Mus musculus Tbl1xr1 (F-box-like/WD repeat-containing protein TBL1XR1)

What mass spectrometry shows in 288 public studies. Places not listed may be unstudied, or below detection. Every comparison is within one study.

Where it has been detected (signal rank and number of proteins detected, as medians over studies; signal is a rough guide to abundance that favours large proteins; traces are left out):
Hepa 1-6 cells	no. 350 of 7800 (1 study)
bone marrow inflammatory monocytes	no. 910 of 6700 (1 study)
T cells	no. 900 of 6100 (3 studies, 570 to 2300)
marginal zone B cells	no. 1100 of 4900 (1 study)
splenic marginal zone B cells	no. 1100 of 4900 (1 study)
AML cells	no. 1300 of 5600 (1 study)
pancreatic cancer cells	no. 1400 of 7100 (1 study)
blood basophils	no. 1000 of 3700 (1 study)
lung adenocarcinoma cells	no. 1300 of 5500 (1 study)
pancreatic epithelial cells	no. 1300 of 5400 (1 study)
spinal cord macrophages	no. 1700 of 8400 (1 study)
thymus	no. 1600 of 7800 (3 studies, 1300 to 4600)
CD4+ T cells	no. 1600 of 7100 (7 studies, 1200 to 1900)
splenic red pulp macrophages	no. 1500 of 6400 (1 study)
spinal cord stem cell cultures	no. 1700 of 7700 (1 study)
ML-1 cells	no. 1600 of 7000 (1 study)
hematopoietic stem cells	no. 1500 of 5100 (2 studies, 730 to 2200)
spleen T cells	no. 1200 of 3300 (1 study)
microglia	no. 1700 of 6300 (7 studies, 1300 to 3400)
EpH4 cells	no. 910 of 1800 (1 study)
Ba/F3 cells	no. 1600 of 5700 (1 study)
blastocyst	no. 1400 of 4200 (1 study)
natural killer cells	no. 1500 of 4600 (2 studies, 1400 to 1600)
peritoneal macrophages	no. 1900 of 6800 (1 study)
CD8+ T cells	no. 1900 of 6500 (13 studies, middle half 1500 to 2300)
pluripotent stem cells	no. 2000 of 7000 (1 study)
cytotoxic T cells	no. 1900 of 6600 (5 studies, 1100 to 2100)
spinal cord neural stem cells	no. 1700 of 5400 (1 study)
bone marrow monocytes	no. 1600 of 4100 (1 study)
γδT17 cells	no. 1900 of 6100 (1 study)
bone marrow neutrophils	no. 1600 of 4000 (3 studies, 1100 to 1800)
small cell lung cancer cells	no. 1900 of 5700 (1 study)
spleen B cells	no. 1900 of 5900 (2 studies, 1300 to 2600)
leukemia stem cells	no. 2000 of 6100 (2 studies, 1700 to 2300)
hematopoietic progenitor cells	no. 2100 of 6600 (1 study)
activated CD4+ T cells	no. 1800 of 4600 (2 studies, 1500 to 2000)
neural progenitor cells	no. 1800 of 4600 (2 studies, 1400 to 2200)
forebrain	no. 2300 of 7600 (1 study)
activated B cells	no. 2400 of 7800 (2 studies, 2100 to 2700)
peritoneal mast cells	no. 1900 of 4700 (1 study)
NSC-34 cells	no. 2200 of 6300 (1 study)
T-cell blasts	no. 1800 of 4100 (1 study)
blood progenitor cells	no. 2500 of 8300 (1 study)
spleen	no. 2500 of 8100 (7 studies, 1300 to 4700)
E0771 cells	no. 2100 of 6000 (1 study)
cortical cultures (Mus musculus with Human alphaherpesvirus 1)	no. 1800 of 4100 (1 study)
forebrain excitatory neurons	no. 1900 of 4700 (1 study)
hepatoma cells	no. 2600 of 8600 (1 study)
Th2 cells	no. 2400 of 7200 (2 studies, 1400 to 3300)
embryo head	no. 2400 of 7400 (1 study)
thoracic aorta	no. 2500 of 7900 (1 study)
N9 microglia	no. 2300 of 6300 (1 study)
lineage-negative bone marrow cells	no. 1800 of 4000 (1 study)
cortical astrocytes	no. 2400 of 6500 (1 study)
retinal progenitor cells	no. 2000 of 4700 (1 study)
preosteoclasts	no. 2200 of 5600 (1 study)
preMegE bone marrow progenitors	no. 2000 of 4200 (1 study)
cortical GFP-negative cells	no. 2100 of 4700 (1 study)
cortical cultures	no. 2000 of 4200 (1 study)
blood myeloid cells	no. 2400 of 6000 (1 study)
Hoxb8-derived macrophages	no. 2200 of 5100 (2 studies, 2000 to 2400)
lung neutrophils	no. 2000 of 4000 (2 studies, 1600 to 2300)
neuroblastoma tumor	no. 2800 of 8200 (2 studies, 2300 to 3400)
B cells	no. 2400 of 6000 (3 studies, 590 to 2700)
muscle stem cells	no. 2400 of 5900 (2 studies, 1800 to 3100)
intestinal epithelial cells	no. 2700 of 7300 (1 study)
activated splenocytes	no. 2300 of 5000 (1 study)
bone marrow	no. 2100 of 4400 (4 studies, 1600 to 4300)
naive CD8+ T cells	no. 2200 of 4700 (2 studies, 1900 to 2500)
preCFU-E bone marrow progenitors	no. 2200 of 4400 (1 study)
B16-F10 cells	no. 2800 of 7400 (1 study)
LM3 cells	no. 2500 of 5800 (1 study)
lung	no. 3100 of 8200 (6 studies, 2200 to 5300)
sperm	no. 2300 of 4600 (2 studies, 1300 to 3300)
NIH-3T3 cells	no. 2600 of 5700 (3 studies, 1500 to 3800)
cortical neurons (Mus musculus with West Nile virus)	no. 2500 of 4800 (1 study)
nucleus pulposus	no. 2300 of 4300 (1 study)
neural stem cells	no. 2900 of 6500 (2 studies, 2400 to 3400)
mini-oocytes	no. 2800 of 6000 (1 study)
round spermatids	no. 2800 of 6100 (2 studies, 2800 to 2900)
naive CD4+ T cells	no. 2300 of 3800 (3 studies, 1700 to 3000)
bone marrow pro/pre-B cells	no. 2400 of 4200 (1 study)
retina	no. 2900 of 5900 (6 studies, 1900 to 3800)
bone marrow-derived macrophages	no. 2900 of 6300 (5 studies, 1500 to 3500)
peritoneal exudate cells	no. 2600 of 4700 (1 study)
testis	no. 3100 of 7200 (4 studies, 2500 to 4600)
Paneth cells	no. 2500 of 4600 (1 study)
mIMCD3 cells	no. 2800 of 5500 (1 study)
macrophages	no. 2800 of 5500 (2 studies, 1900 to 3600)
IMG microglial cells	no. 3300 of 7700 (2 studies, 2100 to 4400)
calvarial osteoblasts	no. 2600 of 4800 (1 study)
cortical thymic epithelial cells	no. 2000 of 2900 (1 study)
olfactory bulb	no. 2700 of 5200 (2 studies, 1600 to 3800)
spermatogonia	no. 3200 of 7300 (1 study)
synovial fluid cells	no. 2100 of 3100 (1 study)
cortex	no. 2400 of 4200 (1 study)
colon (Mus musculus with Citrobacter rodentium)	no. 2600 of 4700 (1 study)
colon epithelial cells	no. 3100 of 6800 (3 studies, 2000 to 3700)
granulosa cells	no. 2200 of 3200 (1 study)
astrocytes	no. 3200 of 6800 (2 studies, 2400 to 3900)
embryonic stem cells	no. 2900 of 5600 (15 studies, middle half 2000 to 3300)
RAW264.7 cells	no. 2400 of 4000 (2 studies, 1800 to 3100)
cortico-hippocampal neurons	no. 2400 of 3800 (1 study)
proximal colon	no. 3000 of 5900 (1 study)
jejunum	no. 3400 of 7600 (2 studies, 2700 to 4100)
cortical neurons	no. 2900 of 5500 (4 studies, 2100 to 3800)
liver	no. 3300 of 7000 (11 studies, middle half 2900 to 4300)
Paneth cells (Mus musculus with Salmonella enterica)	no. 2700 of 4600 (1 study)
colon	no. 3800 of 8800 (3 studies, 3100 to 6000)
distal colon	no. 3100 of 6000 (1 study)
BV-2 cells	no. 3200 of 6100 (2 studies, 2800 to 3600)
colon epithelium (Mus musculus with Citrobacter rodentium)	no. 3200 of 6300 (1 study)
podocytes	no. 3500 of 7400 (1 study)
small intestine	no. 3200 of 6000 (2 studies, 2900 to 3600)
thalamus	no. 3900 of 8800 (1 study)
ileum	no. 3300 of 6100 (1 study)
hippocampal neurons	no. 3800 of 8000 (1 study)
Pfa1 cells	no. 2700 of 4100 (1 study)
brain	no. 3500 of 6600 (11 studies, middle half 2800 to 3700)
C2C12 cells	no. 3700 of 7200 (1 study)
CGR8 cells	no. 3400 of 6000 (1 study)
kidney	no. 3900 of 8100 (4 studies, 3500 to 5500)
MutuDC cells	no. 3500 of 6400 (1 study)
gonadal white adipocytes	no. 3800 of 7600 (1 study)
small intestine epithelium	no. 3100 of 4900 (1 study)
cerebral cortex	no. 3600 of 6800 (3 studies, 3000 to 4300)
aorta	no. 3100 of 4800 (1 study)
immortalized macrophages	no. 3100 of 4900 (1 study)
lung tumor	no. 3300 of 5500 (1 study)
hepatocytes	no. 3800 of 7100 (2 studies, 3100 to 4500)
iKras PDAC cells	no. 3200 of 5100 (1 study)
forearm bone	no. 3600 of 6400 (1 study)
heart	no. 3300 of 5200 (6 studies, 1700 to 3900)
femur	no. 3600 of 6200 (1 study)
brain endothelial cells	no. 3400 of 5500 (1 study)
prefrontal cortex	no. 3700 of 6300 (2 studies, 3500 to 3800)
right atrium	no. 3400 of 5500 (1 study)
neocortex	no. 3400 of 5100 (1 study)
hippocampus	no. 3600 of 6000 (9 studies, middle half 3200 to 3800)
immortalized bone marrow-derived macrophages	no. 3400 of 5100 (1 study)
fibroblasts	no. 3800 of 6400 (2 studies, 3000 to 4500)
posterior presomitic mesoderm	no. 4100 of 7400 (1 study)
pancreatic cancer organoids	no. 3400 of 5100 (1 study)
cerebellum	no. 3800 of 6300 (2 studies)
cultured microglia	no. 4000 of 7000 (1 study)
brown adipose tissue	no. 3800 of 6100 (3 studies, 2800 to 5200)
ovary	no. 4400 of 7900 (1 study)
dorsal root ganglion	no. 4600 of 8800 (2 studies, 4400 to 4900)
striatum	no. 4400 of 7800 (3 studies, 4300 to 4800)
left atrium	no. 3700 of 5500 (1 study)
somites	no. 4400 of 7500 (1 study)
lung fibroblasts	no. 4300 of 7100 (1 study)
anterior presomitic mesoderm	no. 4400 of 7500 (1 study)
pelvis	no. 4100 of 6100 (1 study)
spermatocytes	no. 4400 of 7000 (1 study)
large intestine	no. 4500 of 7300 (1 study)
visceral adipose tissue	no. 5000 of 8700 (1 study)
lymph node T cells	no. 4500 of 7000 (1 study)
embryonic fibroblasts	no. 4500 of 6900 (7 studies, 2600 to 4700)
paw skin	no. 4500 of 6900 (2 studies, 4200 to 4800)
tenocytes	no. 4300 of 6200 (1 study)
subcutaneous adipose tissue	no. 5100 of 8700 (1 study)
kidney tubules	no. 4600 of 6600 (1 study)
glomeruli	no. 5600 of 9700 (1 study)
primary neurons	no. 5700 of 9200 (1 study)

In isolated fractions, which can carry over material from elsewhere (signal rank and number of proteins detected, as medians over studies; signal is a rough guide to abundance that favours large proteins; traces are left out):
brain, nucleus	no. 350 of 3100 (1 study)
brain, pericentric heterochromatin	no. 540 of 2800 (1 study)
liver, nucleus	no. 620 of 2800 (1 study)
C2C12 cells, nucleus	no. 920 of 5800 (1 study)
gonadal white adipocytes, culture medium	no. 1100 of 6900 (1 study)
embryonic stem cells, chromatin	no. 1200 of 7900 (1 study)
bone marrow, membranes	no. 1900 of 8900 (1 study)
bone marrow, cytoplasm	no. 1800 of 7300 (1 study)
pluripotent stem cells, chromatin	no. 1600 of 5600 (1 study)
embryonic stem cells, nucleus	no. 1900 of 6700 (1 study)

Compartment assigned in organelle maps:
nucleus	liver

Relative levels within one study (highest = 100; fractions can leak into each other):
thymus 100, spleen 63
microglia 100, cultured microglia 12, BV-2 cells 1

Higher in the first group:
secreted proteins in concentrated culture supernatant of mouse 9091 pancreatic cancer cells | trametinib plus nintedanib (3 days) vs untreated | quantified only in 9091 day 3 (n=3)
secreted proteins in concentrated culture supernatant of mouse 9091 pancreatic cancer cells | trametinib plus nintedanib (7 days) vs untreated | quantified only in 9091 day 7 (n=3)
blastocysts from C57BL/6J female x PWK/PhJ male mice, cultured in vitro from 8-cell embryos vs full-grown oocytes of C57BL/6J female mice | blastocyst vs full-grown oocyte | quantified only in Blastocyst (n=2)
EpCAM+ colonic epithelial cells sorted from distal colon of C57BL/6 mice | wild-type C. rodentium-attached cells (6 dpi) vs uninfected | 1.4-fold (n=3)
EpCAM+ colonic epithelial cells sorted from distal colon of C57BL/6 mice | CRM12 C. rodentium-attached cells (6 dpi) vs uninfected | 1.5-fold (n=3)
inguinal white adipose tissue of adult male C57BL/6J mice | high-fat diet-induced obesity vs chow-fed control | 5.2-fold (n=5)
liver of adult male CD2F1 mice | C26 tumour-bearing cachexia vs PBS control, both vehicle-treated | 2.5-fold (n=4)
CD11b-positive microglia isolated from cerebrum of mice | APP NL-G-F knock-in vs wild type, 12 months old | 1.5-fold (n=3)
pancreas of mice | cerulein-induced acute pancreatitis vs sham | 1.7-fold (n=6)
sorted male germ cells from mouse testis | early pachytene vs zygotene spermatocytes | 2.4-fold (n=3)

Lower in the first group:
primary B cells from mouse lymph nodes, activated in culture | LPS + IL-4 stimulation vs naive | 1.7-fold (n=3)
B cells purified from lymph nodes of adult C57BL/6 mice | anti-IgM + anti-CD40 + IL-4 (40 h) vs naive | 1.8-fold (n=3)
B cells purified from lymph nodes of adult C57BL/6 mice | anti-IgM + IL-4 (40 h) vs naive | 1.7-fold (n=3)
mouse brain endothelial bEnd.3 cells | 5 uM corticosterone (24 h) vs medium control | 1.5-fold (n=5)
mouse E14Tg2a embryonic stem cells | epiblast-like stem cells (72 h) vs 2iL ground state | 1.6-fold (n=3)
mouse E14Tg2a embryonic stem cells | 2iL to serum/LIF for 1 day vs 2iL | 1.9-fold (n=3)
immortalized mouse macrophages (wild type) | LPS (6 h) vs untreated | 3.6-fold (n=3)
immortalized mouse macrophages (wild type) | LPS (24 h) vs untreated | 6.7-fold (n=3)
immortalized mouse macrophages with CRISPR MARCKS knockout | LPS (6 h) vs untreated, in MARCKS knockout cells | 4.8-fold (n=3)
immortalized mouse macrophages with CRISPR MARCKS knockout | LPS (24 h) vs untreated, in MARCKS knockout cells | 8.6-fold (n=3)
kidney of C57BL/6J mice | 4 weeks vs 1 week of age | 1.6-fold (n=10)
cultured primary mouse mast cells | IL-4 vs untreated | 1.8-fold (n=4)
cultured primary mouse mast cells | IgE and IL-4 vs untreated | 2-fold (n=4)
mouse embryonic fibroblast (MEF) cells | osmotic stress (sucrose 450 mosm/L, 24 h) vs control medium, both mock transfected | 1.8-fold (n=5)
naive CD4+ T cells purified from spleens of mice | 24 h activation with anti-CD3/CD28 vs resting, young mice | 1.7-fold (n=3)
oocytes isolated from mouse ovaries | postnatal day 5 vs day 2 | 2.9-fold (n=6)
sorted male germ cells from mouse testis | zygotene vs leptotene spermatocytes | 2-fold (n=3)
in vitro polarised CD4+ T cells from spleen and lymph nodes of mice | HDAC1 knockout vs wild type, under classical Th2 polarisation | 1.4-fold (n=4)
in vitro polarised CD4+ T cells from spleen and lymph nodes of mice | HDAC1 knockout vs wild type, under pathogenic Th2 polarisation | 1.4-fold (n=3)

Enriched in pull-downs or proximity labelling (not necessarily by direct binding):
anti-GFP pull-downs from nuclear extracts of mouse embryonic stem cells carrying inducible emGFP-RBM15 | emGFP-RBM15 pull-down (doxycycline-induced) vs uninduced control pull-down | 2.9-fold (n=2)
streptavidin pull-downs from mouse embryonic stem cells expressing a p300 proximity-labelling fusion | biotin-labelled p300 proximity pull-down vs no-biotin control | quantified only in Plus biotin (n=6)
streptavidin pull-downs from mouse gastruloids expressing a p300 proximity-labelling fusion | biotin-labelled p300 proximity pull-down vs no-biotin control | 5.4-fold (n=3)
immunoprecipitates from liver nuclear extracts of mice | anti-PER2 immunoprecipitation vs IgG control, wild-type extract | quantified only in PER2 IP wild-type (n=2)
anti-PROX1 and control IgG chromatin pull-downs from crosslinked nuclear extracts of liver of adult C57BL/6N mice | PROX1 pull-down vs control IgG | quantified only in PROX1 (n=4)
anti-TBL1XR1 pull-downs from mouse MIN6 insulinoma cells vs anti-FLAG control pull-downs from mouse MIN6 insulinoma cells | anti-TBL1XR1 pull-down vs anti-FLAG control pull-down | 8.8-fold (n=4)
Cplx4 peptide affinity purifications from detergent extracts of adult mouse retina | wild-type Cplx4 peptide pull-down vs SNARE-binding-deficient mutant Cplx4 peptide pull-down | 4.1-fold (n=6, technical repeats)

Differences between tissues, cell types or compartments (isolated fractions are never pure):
Mus musculus nuclear extract | kidney vs liver, ZT4 | 1.5-fold lower (n=3)
Mus musculus T-cell blasts | exosomes vs parental cell lysate | 2.3-fold lower (n=3)
Mus musculus T-cell blasts | TIS vs parental cell lysate | 3-fold lower (n=3)
Mus musculus T-cell blasts | exosomes vs parental cell lysate | 4.9-fold lower (n=3)